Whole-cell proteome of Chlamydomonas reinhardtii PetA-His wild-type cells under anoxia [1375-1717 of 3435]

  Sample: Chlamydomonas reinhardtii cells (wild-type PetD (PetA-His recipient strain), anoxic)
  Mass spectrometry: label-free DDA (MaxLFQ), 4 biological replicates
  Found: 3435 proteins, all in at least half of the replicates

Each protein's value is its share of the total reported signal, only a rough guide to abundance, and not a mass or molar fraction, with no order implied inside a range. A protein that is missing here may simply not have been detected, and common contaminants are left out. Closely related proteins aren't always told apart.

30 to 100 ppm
gene,protein
CFAP126,Protein Flattop homolog
CHLRE_01g001750v5,TIG1 chloroplast trigger factor aka Cre01.g001750_4532.1
CHLRE_01g004350v5,HLM1 Histone-lysine N-methyltransferase aka Cre01.g004350_4532.1
CHLRE_01g007774v5,__unknown protein__ aka Cre01.g007774_4532.1
CHLRE_01g011300v5,SCLP50 Serine carboxypeptidase aka Cre01.g011300_4532.1
CHLRE_01g014000v5,__unknown protein__
CHLRE_01g014050v5,__unknown protein__ aka Cre01.g014050_4532.3
CHLRE_01g022650v5,__unknown protein__
CHLRE_01g023787v5,"Soluble ABC-F domain containing protein, propably cytosolic"
CHLRE_01g024950v5,__unknown protein__ aka Cre01.g024950_4532.1
CHLRE_01g025250v5,RFK2 Riboflavin kinase aka Cre01.g025250_4532.1
CHLRE_01g030200v5,FAP6 Flagellar Associated Protein 6 aka Cre01.g030200_4532.5 aka Cre01.g030200_4532.3
CHLRE_01g033350v5,ALD2 Aldehyde dehydrogenase aka ALDH22 aka Cre01.g033350_4532.1
CHLRE_01g039150v5,TIC21 21 kDa translocon at the inner membrane of chloroplasts aka CPLD5 aka Cre01.g039150_4532.2
CHLRE_01g044400v5,__unknown protein__ aka Cre01.g044400_4532.1
CHLRE_01g046652v5,__unknown protein__ aka Cre01.g046652_4532.1
CHLRE_01g047550v5,RAB6 Small Rab-related GTPase aka Cre01.g047550_4532.1
CHLRE_01g048750v5,PPR7 PentratricoPeptide Repeat protein aka Cre01.g048750_4532.1
CHLRE_01g051000v5,Protein-/Histone-arginine N-methyltransferase aka Cre01.g051000_4532.1
CHLRE_01g053288v5,__unknown protein__
CHLRE_01g054150v5,NTRC1 NADPH-dependent thioredoxin reductase
CHLRE_01g055400v5,__unknown protein__ aka Cre01.g055400_4532.1
CHLRE_01g058886v5,__unknown protein__ aka Cre01.g058886_4532.1
CHLRE_02g073200v5,THD1 Threonine deaminase aka Cre02.g073200_4532.1
CHLRE_02g074650v5,__unknown protein__ aka Cre02.g074650_4532.1
CHLRE_02g077100v5,GSH1 Gamma-glutamylcysteine synthetase aka Cre02.g077100_4532.1
CHLRE_02g077401v5,__unknown protein__ aka Cre02.g077401_4532.1
CHLRE_02g077650v5,__unknown protein__ aka Cre02.g077650_4532.1 aka Cre02.g077650_4532.2
CHLRE_02g079400v5,__unknown protein__ aka Cre02.g079400_4532.1
CHLRE_02g080900v5,"PRX4 Peroxiredoxin, type II aka Cre02.g080900_4532.1"
CHLRE_02g082300v5,SUR6 Surfeit 6-like protein aka Cre02.g082300_4532.1
CHLRE_02g084750v5,__unknown protein__ aka Cre02.g084750_4532.1
CHLRE_02g088400v5,DEG1 Deg protease
CHLRE_02g088750v5,ATR2 ATM/ATR-related phosphatidylinositol 3-kinase aka Cre02.g088750_4532.1
CHLRE_02g090050v5,FAP170 Flagellar Associated Protein 170 aka Cre02.g090050_4532.1
CHLRE_02g090150v5,PAN3 Pantothenate synthetase
CHLRE_02g090600v5,__unknown protein__ aka NUP43 aka Cre02.g090600_4532.1
CHLRE_02g093750v5,NRX2 Nucleoredoxin aka Cre02.g093750_4532.1 aka Cre02.g093750_4532.2
CHLRE_02g094100v5,NRX1 Nucleoredoxin aka Cre02.g094100_4532.1
CHLRE_02g095122v5,"FKB16-8 Peptidyl-prolyl cis-trans isomerase, FKBP-type"
CHLRE_02g097550v5,__unknown protein__ aka Cre02.g097550_4532.1
CHLRE_02g099150v5,"SNAPA1 Alpha-SNAP, SNARE complex protein aka Cre02.g099150_4532.1"
CHLRE_02g103550v5,"EIF1A Eukaryotic translation initiation factor 1A, eIF-1A aka Cre02.g103550_4532.1"
CHLRE_02g105500v5,AOD1 Acetylornithine deacetylase
CHLRE_02g106850v5,TPR6 Tetratricopeptide-repeat protein protein aka Cre02.g106850_4532.1
CHLRE_02g107200v5,__unknown protein__
CHLRE_02g111800v5,__unknown protein__
CHLRE_02g113100v5,__unknown protein__ aka Cre02.g113100_4532.1
CHLRE_02g116450v5,RPE2 Ribulose phosphate-3-epimerase aka Cre02.g116450_4532.1
CHLRE_02g117500v5,HXK1 Hexokinase
CHLRE_02g118300v5,HEL12 DEAD box ATP-dependent RNA helicase aka Cre02.g118300_4532.1
CHLRE_02g119900v5,CEP6 Cysteine endopeptidase
CHLRE_02g141200v5,NIC2 Quinolinate phosphoribosyl transferase
CHLRE_02g143550v5,LCI16 Early light-inducible protein aka ELIP3 aka Cre02.g143550_4532.2
CHLRE_02g145050v5,"CMK1 4-diphosphocytidyl-2-C-methyl-D-erythritol kinase, chloroplast precursor aka Cre02.g145050_4532.1"
CHLRE_03g144647v5,__unknown protein__ aka Cre03.g144647_4532.1
CHLRE_03g145127v5,DHC13 Outer Arm Dynein Heavy Chain alpha aka Cre03.g145127_4532.1
CHLRE_03g145547v5,CBR1 NADH-cytochrome b5 reductase aka Cre03.g145547_4532.1
CHLRE_03g148950v5,CGL43 Putative RNA binding protein with S1 domain aka SRRP1 aka Cre03.g148950_4532.1
CHLRE_03g154950v5,Glutathione S-transferase aka Cre03.g154950_4532.1
CHLRE_03g155650v5,CLC1 Clathrin light chain aka Cre03.g155650_4532.1
CHLRE_03g158800v5,__unknown protein__
CHLRE_03g162550v5,methylthioadenosine nucleosidase aka Cre03.g162550_4532.2
CHLRE_03g164350v5,__unknown protein__
CHLRE_03g169900v5,__unknown protein__ aka Cre03.g169900_4532.1
CHLRE_03g170450v5,__unknown protein__ aka Cre03.g170450_4532.1 aka Cre03.g170450_4532.2
CHLRE_03g172850v5,OASTL3 O-acetylserine (Thiol)-lyase/cysteine synthase aka Cre03.g172850_4532.1
CHLRE_03g174750v5,"CYN26 Peptidyl-prolyl cis-trans isomerase, cyclophilin-type aka CYN26B aka Cre03.g174750_4532.1"
CHLRE_03g177053v5,__unknown protein__ aka Cre03.g177053_4532.1
CHLRE_03g178500v5,RIB43 Flagellar protofilament ribbon protein 43
CHLRE_03g180850v5,SEC23A COP-II coat subunit aka Cre03.g180850_4532.1 aka Cre03.g180850_4532.7
CHLRE_03g183400v5,__unknown protein__ aka Cre03.g183400_4532.1
CHLRE_03g184250v5,CAM9 Calmodulin-like protein aka Cre03.g184250_4532.1
CHLRE_03g184550v5,LPA3 Low Photosystem II Accumulation 3
CHLRE_03g186000v5,__unknown protein__ aka Cre03.g186000_4532.1
CHLRE_03g189500v5,__unknown protein__ aka Cre03.g189500_4532.1
CHLRE_03g195850v5,"Methionine sulphoxide reductase, possibly a selenoprotein aka MSRB4 aka Cre03.g195850_4532.1"
CHLRE_03g199300v5,__unknown protein__ aka AHA1 aka Cre03.g199300_4532.1
CHLRE_03g199759v5,__unknown protein__ aka Cre03.g199759_4532.1 aka Cre03.g199759.t2.1
CHLRE_03g203800v5,__unknown protein__ aka Cre03.g203800_4532.1
CHLRE_04g213905v5,__unknown protein__
CHLRE_04g215600v5,__unknown protein__ aka Cre04.g215600.t2.1
CHLRE_04g219950v5,__unknown protein__ aka Cre04.g219950_4532.1
CHLRE_04g220350v5,ATPVA3 Vacuolar ATP synthase subunit A
CHLRE_04g225900v5,"VAMP72 R-SNARE, VAMP72-family aka VAMP2 aka Cre04.g225900_4532.1"
CHLRE_04g226250v5,__unknown protein__
CHLRE_04g231026v5,SRP43 43 kDa subunit of chloroplast signal recognition particle aka Cre04.g231026_4532.1
CHLRE_05g232600v5,__unknown protein__
CHLRE_05g232750v5,CNK4 NimA-related protein kinase aka Cre05.g232750_4532.2
CHLRE_05g234651v5,__unknown protein__ aka Cre05.g234651_4532.1
CHLRE_05g240800v5,NUO17 NADH:ubiquinone oxidoreductase 17 kDa subunit aka Cre05.g240800_4532.1
CHLRE_05g241000v5,__unknown protein__ aka Cre05.g241000_4532.1
CHLRE_05g244901v5,NUOB12 NADH-ubiquinone oxidoreductase B12 subunit aka Cre05.g244901_4532.1
CHLRE_06g250300v5,DHC1B Cytoplasmic Dynein 1b Heavy Chain
CHLRE_06g250800v5,"CRB1 C1, subunit of the circadian RNA-binding protein CHLAMY1"
CHLRE_06g250950v5,"U2 snRNP auxiliary factor, small subunit aka Cre06.g250950_4532.1"
CHLRE_06g251400v5,MME6 NADP-dependent malic enzyme
CHLRE_06g251450v5,NIC7 Quinolinate synthetase A
CHLRE_06g252450v5,__unknown protein__
CHLRE_06g259100v5,__unknown protein__
CHLRE_06g259450v5,__unknown protein__
CHLRE_06g260400v5,FAP287 Ubiquitin-like Flagellar Associated Protein
CHLRE_06g260450v5,LCI20 Putative 2-oxoglutarate/malate translocator
CHLRE_06g261750v5,putative chloride channel
CHLRE_06g262100v5,GSR1 Glutathione reductase
CHLRE_06g262250v5,AP1M1 Mu1-Adaptin aka Cre06.g262250_4532.1 aka Cre06.g262250_4532.2 aka Cre06.g262250_4532.3
CHLRE_06g267000v5,__unknown protein__ aka Cre06.g267000_4532.2
CHLRE_06g273500v5,Apyrase ortholog aka Cre06.g273500_4532.1
CHLRE_06g273550v5,__unknown protein__ aka Cre06.g273550_4532.1
CHLRE_06g278086v5,__unknown protein__
CHLRE_06g278098v5,Methylcrotonoyl-CoA carboxylase alpha subunit
CHLRE_06g278211v5,__unknown protein__ aka Cre06.g278211_4532.1
CHLRE_06g278215v5,__unknown protein__
CHLRE_06g278256v5,RPN8 26S proteasome regulatory subunit aka Cre06.g278256_4532.1
CHLRE_06g280650v5,CGL59 Conserved in the Green Lineage aka Y3IP1 aka Cre06.g280650_4532.1
CHLRE_06g290100v5,"SYP6 Early endosomal Qc-SNARE protein, Syx6/Tlg1/Syntaxin 6-family (Qc.III.b) aka Cre06.g290100_4532.1"
CHLRE_06g291550v5,__unknown protein__ aka Cre06.g291550_4532.1
CHLRE_06g292500v5,CYN23b conserved expressed protein cyclophilin type
CHLRE_06g294750v5,CHLG Chlorophyll synthetase aka CHLG1 aka Cre06.g294750_4532.1
CHLRE_06g295400v5,MCP11 Mitochondrial substrate carrier protein aka Cre06.g295400_4532.1
CHLRE_06g296250v5,"SYK1 putative tRNA synthetase class II (D, K and N) family protein aka TSK2 aka Cre06.g296250_4532.1"
CHLRE_06g298100v5,SUI1A Translation initiation protein aka Cre06.g298100_4532.2
CHLRE_06g304300v5,POA6 20S proteasome alpha subunit F
CHLRE_06g306850v5,HEL31 DEAD/DEAH box helicase aka Cre06.g306850_4532.1
CHLRE_06g307200v5,__unknown protein__ aka Cre06.g307200_4532.1
CHLRE_06g307750v5,__unknown protein__ aka Cre06.g307750_4532.1
CHLRE_06g308450v5,__unknown protein__
CHLRE_07g313302v5,__unknown protein__ aka Cre07.g313302_4532.1
CHLRE_07g314100v5,__unknown protein__ aka Cre07.g314100_4532.1
CHLRE_07g314900v5,HEL34 DEAD/DEAH box helicase aka Cre07.g314900_4532.1
CHLRE_07g319100v5,TEF18 Glutathione S-transferase-related protein aka Cre07.g319100_4532.1
CHLRE_07g319300v5,"GWD1 R1 Protein, alpha-glucan water dikinase aka Cre07.g319300_4532.1"
CHLRE_07g324600v5,AP2S2 Sigma2-Adaptin aka Cre07.g324600_4532.1
CHLRE_07g325762v5,DRC11 Nexin-dynein regulatory complex 11 aka Cre07.g325762_4532.1
CHLRE_07g326950v5,__unknown protein__ aka Cre07.g326950_4532.1
CHLRE_07g328400v5,__unknown protein__ aka Cre07.g328400_4532.1
CHLRE_07g329700v5,RPT2 26S proteasome regulatory subunit aka Cre07.g329700_4532.1
CHLRE_07g330300v5,__unknown protein__ aka Cre07.g330300_4532.1 aka Cre07.g330300_4532.3
CHLRE_07g332300v5,GWD2 alpha-glucan water dikinase aka Cre07.g332300_4532.1
CHLRE_07g334900v5,__unknown protein__ aka Cre07.g334900_4532.1
CHLRE_07g340050v5,__unknown protein__ aka Cre07.g340050_4532.1
CHLRE_07g341850v5,INFB Putative bacterial/organellar initiation factor 2 (IF-2)
CHLRE_07g345500v5,__unknown protein__
CHLRE_07g347050v5,RSP7 Radial Spoke Protein 7 aka Cre07.g347050_4532.1
CHLRE_07g347150v5,__unknown protein__ aka Cre07.g347150_4532.1
CHLRE_07g348500v5,__unknown protein__ aka Cre07.g348500_4532.1
CHLRE_07g349250v5,__unknown protein__ aka Cre07.g349250_4532.1
CHLRE_07g352350v5,FHL3 FtsH-like ATPase
CHLRE_08g358531v5,__unknown protein__ aka Cre08.g358531_4532.1
CHLRE_08g358950v5,__unknown protein__
CHLRE_08g360350v5,ADI1 Arginine deiminase aka Cre08.g360350_4532.2
CHLRE_08g362650v5,IFT140 Intraflagellar Transport Protein 140 aka Cre08.g362650_4532.1
CHLRE_08g368500v5,__unknown protein__ aka Cre08.g368500_4532.1
CHLRE_08g368700v5,Putative prot?ine N-methyltransferase aka Cre08.g368700_4532.1
CHLRE_08g370601v5,__unknown protein__ aka Cre08.g370601_4532.1
CHLRE_08g371450v5,COPZ1 Zeta subunit of COP-I complex aka Cre08.g371450_4532.2
CHLRE_08g371650v5,TATB TatB-like sec-independent protein translocon subunit aka TATB1 aka Cre08.g371650_4532.1
CHLRE_08g372000v5,CGLD6 conserved protein aka BAF3 aka Cre08.g372000_4532.1
CHLRE_08g373250v5,POA2 20S proteasome alpha subunit B aka Cre08.g373250_4532.3 aka Cre08.g373250_4532.2 aka Cre08.g373250_4532.4 aka Cre08.g373250_4532.5
CHLRE_08g375200v5,__unknown protein__ aka Cre08.g375200_4532.1 aka Cre08.g375200.t2.1
CHLRE_08g378750v5,__unknown protein__ aka CTAP7 aka Cre08.g378750_4532.1
CHLRE_08g380201v5,SHKD1 Putative dehydroquinate dehydratase/shikimate:NADP oxidoreductase
CHLRE_08g384900v5,FAP356 Flagellar Associated Protein 356 aka Cre08.g384900_4532.1
CHLRE_09g386200v5,OPR36 OctotricoPeptide Repeat Protein aka Cre09.g386200_4532.1
CHLRE_09g387949v5,__unknown protein__ aka Cre09.g387949_4532.1
CHLRE_09g388850v5,FAP329 Flagellar Asociated Protein 329 aka Cre09.g388850_4532.1 aka Cre09.g388850_4532.2 aka Cre09.g388850_4532.3
CHLRE_09g393650v5,__unknown protein__ aka Cre09.g393650_4532.1
CHLRE_09g394399v5,__unknown protein__ aka Cre09.g394399_4532.1 aka Cre09.g394399_4532.2 aka Cre09.g394399_4532.3
CHLRE_09g395250v5,FAP36 Flagellar Associated Protein 36 aka Cre09.g395250_4532.2
CHLRE_09g400627v5,__unknown protein__ aka Cre09.g400627_4532.1
CHLRE_09g402450v5,__unknown protein__ aka Cre09.g402450_4532.1
CHLRE_09g405750v5,CAH8 Carbonic anhydrase aka Cre09.g405750_4532.1
CHLRE_09g408300v5,__unknown protein__
CHLRE_09g409100v5,UROS1 Uroporphyrinogen-III synthase
CHLRE_09g414200v5,VPS26 Subunit of Retromer complex aka Cre09.g414200_4532.1
CHLRE_09g415600v5,__unknown protein__ aka Cre09.g415600.t2.1
CHLRE_09g416850v5,__unknown protein__ aka POB32 aka Cre09.g416850_4532.1
CHLRE_10g417950v5,__unknown protein__ aka Cre10.g417950_4532.1
CHLRE_10g421200v5,__unknown protein__ aka Cre10.g421200_4532.1
CHLRE_10g421700v5,GPD4 Glycerol-3-phosphate dehydrogenase/dihydroxyacetone-3-phosphate reductase aka Cre10.g421700_4532.1
CHLRE_10g421850v5,__unknown protein__ aka Cre10.g421850_4532.1
CHLRE_10g423300v5,__unknown protein__
CHLRE_10g428750v5,__unknown protein__
CHLRE_10g432850v5,FAP77 Flagellar Associated Protein 77
CHLRE_10g433000v5,TSG2 Glycyl-tRNA synthetase aka Cre10.g433000_4532.1
CHLRE_10g436500v5,SurE-like phosphatase/nucleotidase aka Cre10.g436500_4532.1
CHLRE_10g439150v5,RPT5 26S proteasome regulatory subunit aka Cre10.g439150_4532.1
CHLRE_10g442700v5,"Nucleoside-triphosphatase, RuvB-like protein aka RVB2 aka Cre10.g442700_4532.1"
CHLRE_10g445050v5,SLT3 Sodium/sulfate co-transporter
CHLRE_10g446550v5,ATPVF Vacuolar ATP synthase subunit F aka ATPVF1 aka Cre10.g446550_4532.1
CHLRE_10g456750v5,dehydroascorbate reductase
CHLRE_10g460050v5,"FLU FLU protein, chloroplast precursor aka FLU1 aka Cre10.g460050_4532.1"
CHLRE_10g461250v5,__unknown protein__ aka Cre10.g461250_4532.1
CHLRE_10g461900v5,Aldo/keto reductase aka Cre10.g461900_4532.1
CHLRE_10g463370v5,__unknown protein__
CHLRE_11g468356v5,__unknown protein__
CHLRE_11g468359v5,GAS31 Pherophorin family protein
CHLRE_11g474950v5,__unknown protein__
CHLRE_11g476200v5,__unknown protein__ aka NZF1 aka Cre11.g476200_4532.1
CHLRE_11g479750v5,SRP54L Similar to Chloroplast SRP54 aka Cre11.g479750_4532.1
CHLRE_11g480250v5,__unknown protein__ aka Cre11.g480250.t2.1
CHLRE_11g480950v5,High mobility group protein aka Cre11.g480950_4532.1
CHLRE_11g481000v5,Conserved Ser/Thr Protein Kinase aka SNRK2F aka Cre11.g481000_4532.1
CHLRE_11g482001v5,FAP208 Ankyrin Repeat Flagellar Associated Protein 208
CHLRE_12g484250v5,DHC1 Inner Arm Dynein Heavy Chain 1/f-alpha heavy chain aka Cre12.g484250_4532.1 aka Cre12.g484250_4532.5
CHLRE_12g488850v5,AP2A1 Alpha2-Adaptin aka Cre12.g488850_4532.1
CHLRE_12g492650v5,FAS2 Fasciclin-like protein aka Cre12.g492650_4532.1
CHLRE_12g493150v5,LTO1 Vitamin K epoxide reductase
CHLRE_12g494350v5,__unknown protein__ aka EMP70 aka Cre12.g494350_4532.1 aka Cre12.g494350_4532.2
CHLRE_12g494550v5,RNP10 RNA binding protein
CHLRE_12g495250v5,FAP31 TPR-Repeat Flagellar Associated Protein 31
CHLRE_12g495650v5,__unknown protein__ aka Cre12.g495650_4532.1
CHLRE_12g496700v5,TRX17 Thioredoxin aka Cre12.g496700_4532.1
CHLRE_12g498850v5,CEP12 Cysteine endopeptidase aka Cre12.g498850_4532.1
CHLRE_12g502750v5,PFD6 Prefoldin alpha subunit aka Cre12.g502750_4532.1
CHLRE_12g503650v5,S-adenosyl-L-methionine-dependent methyltransferase aka Cre12.g503650_4532.1
CHLRE_12g507550v5,OPR3 OctotricoPeptide Repeat Protein aka Cre12.g507550_4532.1 aka Cre12.g507550.t2.1
CHLRE_12g508850v5,Glutathione S-transferase aka GST8 aka Cre12.g508850_4532.1
CHLRE_12g510850v5,CGL73 expressed protein Conserved in the Green Lineage aka Cre12.g510850_4532.1
CHLRE_12g511050v5,RSP16 Radial Spoke Protein 16 aka Cre12.g511050_4532.1
CHLRE_12g511200v5,NUOS5 NADH:ubiquinone oxidoreductase 10 kDa subunit aka Cre12.g511200_4532.1
CHLRE_12g517400v5,RAB5 RAB-like GTP-Binding Protein aka Cre12.g517400_4532.1
CHLRE_12g518900v5,Aldo/keto reductase aka Cre12.g518900_4532.1
CHLRE_12g519300v5,"TEF9 conserved expressed protein, possible chloroplast localization"
CHLRE_12g519450v5,__unknown protein__ aka Cre12.g519450_4532.1
CHLRE_12g519900v5,__unknown protein__ aka Cre12.g519900_4532.1 aka Cre12.g519900_4532.2
CHLRE_12g520350v5,ALD1 Aldehyde dehydrogenase aka ALDH12 aka Cre12.g520350_4532.1
CHLRE_12g520650v5,TLP1 Tubby-like protein aka Cre12.g520650_4532.1
CHLRE_12g522450v5,SEC31 COP-II coat subunit aka Cre12.g522450_4532.1
CHLRE_12g523300v5,GTR22 Glycosyltransferase
CHLRE_12g524300v5,CGL71 conserved TPR repeat protein related to YCF37 aka PYG7 aka Cre12.g524300_4532.1
CHLRE_12g531900v5,FLVA thylakoid flavodiiron protein
CHLRE_12g536800v5,CGL52 Conserved in the Green Lineage aka Cre12.g536800_4532.1
CHLRE_12g538100v5,Glutathione S-transferase
CHLRE_12g544050v5,__unknown protein__ aka Cre12.g544050_4532.2
CHLRE_12g546600v5,FEA2 Fe-assimilation protein aka Cre12.g546600_4532.1
CHLRE_12g551050v5,__unknown protein__
CHLRE_12g551800v5,__unknown protein__
CHLRE_12g553700v5,PDO2 Protein disulfide oxidoreductase
CHLRE_12g554103v5,CGL74 conserved expressed TPR repeat protein aka Cre12.g554103_4532.2
CHLRE_12g554750v5,Ubiquitin-like Protein aka Cre12.g554750_4532.1
CHLRE_12g555550v5,__unknown protein__ aka Cre12.g555550_4532.1
CHLRE_12g558650v5,EIF2BD eIF-2B delta subunit aka Cre12.g558650_4532.1
CHLRE_12g560450v5,__unknown protein__ aka Cre12.g560450_4532.1
CHLRE_12g561000v5,"CYN28 Peptidyl-prolyl cis-trans isomerase, cyclophilin-type"
CHLRE_13g562450v5,"IPB3 Importin beta, RAN-binding protein 7,8 aka Cre13.g562450_4532.1"
CHLRE_13g562550v5,ARH1 NADP adrenodoxin-like ferredoxin reductase
CHLRE_13g566700v5,__unknown protein__ aka Cre13.g566700_4532.1
CHLRE_13g569750v5,__unknown protein__ aka Cre13.g569750_4532.1
CHLRE_13g576650v5,HIS4 Bifunctional phosphoribosyl-AMP cyclohydrolase/phosphoribosyl-ATP pyrophosphatase aka Cre13.g576650_4532.2
CHLRE_13g578750v5,TBA1 Translation factor for chloroplast psbA mRNA aka Cre13.g578750_4532.1
CHLRE_13g586916v5,SRS6 Serine/arginine-rich pre-mRNA splicing factor aka Cre13.g586916_4532.1
CHLRE_13g589167v5,__unknown protein__ aka Cre13.g589167_4532.1
CHLRE_13g591400v5,COA1 Pantothenate kinase
CHLRE_13g592050v5,DAL1 Allantoinase aka Cre13.g592050_4532.5
CHLRE_13g592200v5,"GSN1 Glutamate synthase, NADH-dependent"
CHLRE_13g602650v5,__unknown protein__ aka Cre13.g602650_4532.1 aka Cre13.g602650_4532.3 aka Cre13.g602650_4532.2
CHLRE_13g603850v5,__unknown protein__ aka Cre13.g603850_4532.1
CHLRE_13g608000v5,CPLD52 Conserved in the Plant Lineage and Diatoms
CHLRE_14g610950v5,"PBD1 20S proteasome beta subunit D, type 2 aka Cre14.g610950_4532.1"
CHLRE_14g611100v5,FAP27 Flagellar Associated Protein 27
CHLRE_14g614100v5,GTR26 Dolichyl-diphosphooligosaccharide-protein glycosyltransferase
CHLRE_14g625400v5,RPT1 26S proteasome regulatory subunit aka Cre14.g625400_4532.1
CHLRE_14g626900v5,PMM Phophomannomutase
CHLRE_15g635950v5,__unknown protein__
CHLRE_15g639150v5,__unknown protein__
CHLRE_15g641000v5,__unknown protein__
CHLRE_15g643600v5,SUFB Iron-sulfur cluster assembly protein
CHLRE_16g649350v5,__unknown protein__ aka Cre16.g649350_4532.1
CHLRE_16g649650v5,Universal stress protein aka Cre16.g649650_4532.1
CHLRE_16g657550v5,__unknown protein__ aka Cre16.g657550_4532.1 aka Cre16.g657550_4532.2
CHLRE_16g658075v5,__unknown protein__
CHLRE_16g659850v5,CGL37 conserved protein related to shikimate kinase
CHLRE_16g660800v5,TIM44 Mitochondrial inner membrane translocase subunit aka Cre16.g660800_4532.1
CHLRE_16g663400v5,LCI11A Low-CO2-inducible membrane protein aka BST2 aka Cre16.g663400_4532.1 aka Cre16.g663400.t2.1
CHLRE_16g663500v5,RPN10 26S proteasome regulatory subunit aka Cre16.g663500_4532.1
CHLRE_16g664600v5,NUOB16 NADH:ubiquinone oxidoreductase B16.6 subunit aka Cre16.g664600_4532.1
CHLRE_16g666050v5,CPLD49 saccharopine dehydrogenase-like protein aka Cre16.g666050_4532.1
CHLRE_16g674964v5,__unknown protein__
CHLRE_16g676350v5,__unknown protein__
CHLRE_16g676450v5,CPLD39 Conserved in the Plant Lineage and Diatoms
CHLRE_16g679600v5,__unknown protein__ aka Cre16.g679600_4532.1
CHLRE_16g681900v5,SECY1 Preprotein translocase secY subunit aka Cre16.g681900_4532.1
CHLRE_16g683550v5,__unknown protein__ aka Cre16.g683550_4532.1
CHLRE_16g683793v5,__unknown protein__ aka Cre16.g683793_4532.1
CHLRE_16g685901v5,__unknown protein__ aka Cre16.g685901_4532.1
CHLRE_16g687200v5,__unknown protein__ aka Cre16.g687200_4532.1
CHLRE_16g687518v5,__unknown protein__ aka Cre16.g687518_4532.1
CHLRE_16g689647v5,AGO3 Argonaute-like protein aka Cre16.g689647_4532.1
CHLRE_16g689650v5,ATG8 Autophagy-related protein aka Cre16.g689650_4532.1
CHLRE_16g689871v5,__unknown protein__
CHLRE_16g693203v5,__unknown protein__
CHLRE_16g694400v5,TGD2 trigalactosyldiacylglycerol 2
CHLRE_17g699000v5,PAT1 Phosphate acetyltransferase aka Cre17.g699000_4532.1
CHLRE_17g700100v5,__unknown protein__ aka Cre17.g700100_4532.1
CHLRE_17g702250v5,Transient receptor potential ion channel protein aka Cre17.g702250_4532.1
CHLRE_17g704850v5,__unknown protein__ aka Cre17.g704850_4532.1
CHLRE_17g708100v5,Similar to Hypoxanthine-Guanine
CHLRE_17g710100v5,__unknown protein__ aka Cre17.g710100_4532.1
CHLRE_17g715750v5,SEC13 COP-II coat subunit aka Cre17.g715750_4532.1
CHLRE_17g717950v5,PHC28 Pherophorin-chlamydomonas homolog 28 aka Cre17.g717950.t2.1
CHLRE_17g718650v5,__unknown protein__ aka Cre17.g718650_4532.1
CHLRE_17g719900v5,PWD1 phosphoglucan water dikinase aka Cre17.g719900_4532.1
CHLRE_17g723250v5,CPE1 chloroplast processing enzyme aka Cre17.g723250_4532.1
CHLRE_17g727100v5,__unknown protein__ aka TIC56 aka Cre17.g727100_4532.1
CHLRE_17g727950v5,RPN2 26S proteasome regulatory subunit
CHLRE_17g732100v5,"SSA4 cilia-sensing, structure and/or assembly"
CHLRE_17g732300v5,GAL1 Galactose kinase
CHLRE_17g733250v5,"FKB16-4 peptidyl-prolyl cis-trans isomerase, FKBP-type"
CHLRE_17g737050v5,__unknown protein__
CHLRE_17g737100v5,FAP127 Flagellar Associated Protein 127 aka Cre17.g737100_4532.1
CHLRE_17g737250v5,EFG5 U5 small nuclear ribonucleoprotein protein
CHLRE_17g741200v5,EBP1 Microtubule plus-end binding protein EB1 aka Cre17.g741200_4532.1
CHLRE_17g744147v5,__unknown protein__ aka Cre17.g744147_4532.1
CHLRE_17g746597v5,__unknown protein__
CHLRE_17g747247v5,FAP2 TPR-domain Flagellar Associated Protein 2
Cre01.g049950.t1.1,VLE1 Sporangin aka Cre01.g049950_4532.1
Cre01.g800000_4532.1,__unknown protein__
Cre03.g188800.t1.1,Nicotinate phosphoribosyltransferase
Cre06.g252550.t1.1,DLA3 Dihydrolipoamide acetyltransferase
Cre06.g306350.t1.2,FDX3 Apoferredoxin aka Cre06.g306350_4532.1
Cre07.g800769_4532.1,__unknown protein__
Cre08.g376550.t1.2,DLR1 Outer Arm Dynein Light Chain 7 aka LC7A aka Cre08.g376550_4532.1 aka Cre33.g759047.t1.1
Cre09.g390050.t1.2,MOL1 Molybdenum cofactor carrier protein aka MOCOCP1 aka Cre09.g390050_4532.1
Cre09.g399030.t1.1,4-hydroxyphenylpyruvate dioxygenase aka Cre09.g399030_4532.1
Cre09.g415700.t1.2,CAH3 Carbonic anhydrase 3 aka Cre09.g415700_4532.1
Cre09.g801069_4532.1,Putative metallochaperone
Cre09.g801076_4532.1,__unknown protein__
Cre10.g430150.t1.2,LPA1 Photosystem-II repair protein aka Cre10.g430150_4532.1
Cre10.g801119_4532.1,__unknown protein__
Cre12.g499500.t1.1,SAC3 Sulfur acclimation protein 3 aka SNRK2B aka Cre12.g499500_4532.1
Cre15.g801811_4532.1,__unknown protein__
Cre16.g683050.t1.1,RNJ1 chloroplast RNase J
Cre16.g801920_4532.1,__unknown protein__
Cre17.g802021_4532.1,__unknown protein__
CreCp.g802301_4532.1,pafI photosystem I assembly factor I
CreCp.g802306_4532.1,rpoB1 RNA polymerase beta subunit I
CreCp.g802335_4532.1,rpoC1 RNA polymerase beta' chain
IFT74,Intraflagellar transport protein 74
IFT81,Intraflagellar transport protein 81
ODA1,Outer dynein arm protein 1
PSAK,"Photosystem I reaction center subunit psaK, chloroplastic"
RSP3,Flagellar radial spoke protein 3